Title: Cytosolic proteome of Rhizobium favelukesii LPU83 under acid stress (pH 4.6) versus neutral pH

Rhizobium favelukesii LPU83 is an acid-tolerant rhizobium that competes well for alfalfa nodules in acid soils. Cultures were grown at pH 4.6 or pH 7 to mid-exponential phase, and the soluble protein fraction (cytoplasm plus periplasm) remaining after ultracentrifugation was compared. Acid stress challenges bacteria through proton influx, altered envelope permeability and changes in nutrient and metal availability.

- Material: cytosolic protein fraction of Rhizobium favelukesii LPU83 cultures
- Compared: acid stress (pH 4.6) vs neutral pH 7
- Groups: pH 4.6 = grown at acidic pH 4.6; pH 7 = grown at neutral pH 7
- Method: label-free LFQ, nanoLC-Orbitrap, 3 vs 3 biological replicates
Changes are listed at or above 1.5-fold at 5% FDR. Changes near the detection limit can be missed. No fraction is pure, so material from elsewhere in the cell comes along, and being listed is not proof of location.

Of 1699 proteins compared, 7 were higher and 16 lower in “pH 4.6” than in “pH 7”.

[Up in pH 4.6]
symbol,accession,name,factor
LPU83_0883,W6R853,Uncharacterized protein,9.8×
LPU83_0961,W6R5T5,Eukaryotic peptide chain release factor GTP-binding subunit ERF2,7.5×
fdx,W6RUF8,"Electron transfer protein 1, mitochondrial",6.3×
LPU83_2903,W6RCH7,Putative N-acetylmuramoyl-L-alanine amidase yrvJ,6×
putA,W6SAI2,Bifunctional protein PutA,5×
adh,W6RHQ2,Alcohol dehydrogenase (NADP+) protein,4×
sodC,W6RED8,Superoxide dismutase,3.7×

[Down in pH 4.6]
gene,protein_id,protein,factor
LPU83_3144,W6RD53,Tat pathway signal sequence domain protein,28×
LPU83_2212,W6RAC9,"ABC transporter, substrate binding protein (Iron)",11×
hmuT,W6RBZ3,Vitamin B12-binding protein,10×
LPU83_pLPU83d_0303,W6RLI2,Uncharacterized protein,9.1×
hmuS,W6RWZ9,Hemin transport protein hmuS,8.9×
LPU83_3744,W6RDM4,Family 1 extracellular solute-binding protein,4.6×
LPU83_0686,W6RPU8,Alkyl hydroperoxide reductase AhpD,4.4×
LPU83_pLPU83d_0203,W6RLA5,Large extracellular alpha-helical protein,4.3×
LPU83_pLPU83c_0765,W6RJH7,Polar amino acid transport system substrate-binding protein,3.7×
thuB,W6RDV4,Inositol 2-dehydrogenase/D-chiro-inositol 3-dehydrogenase,3.7×
LPU83_pLPU83c_0775,W6RJI9,Isopenicillin-N N-acyltransferase,3.2×
LPU83_0565,W6R4J0,Alcohol dehydrogenase GroES domain protein,3.2×
LPU83_4195,W6RG49,Propionyl-CoA synthetase,3.1×
LPU83_pLPU83d_1549,W6RQE4,"Rhamnose ABC transporter, rhamnose-binding protein",3×
LPU83_2148,W6RBX4,Putative conserved protein,2.8×
serA,W6RDY1,D-3-phosphoglycerate dehydrogenase,2.5×

Several proteins for heme and iron uptake are lower at pH 4.6, which fits the higher solubility of iron in acidic media. These include HmuS, the periplasmic binding protein HmuT and an iron-binding ABC transporter component. Among the higher proteins are the proline-degrading enzyme PutA, which feeds glutamate metabolism, a superoxide dismutase and a putative cell-wall amidase. Some names are annotations transferred from other organisms, such as a 'mitochondrial' electron transfer protein.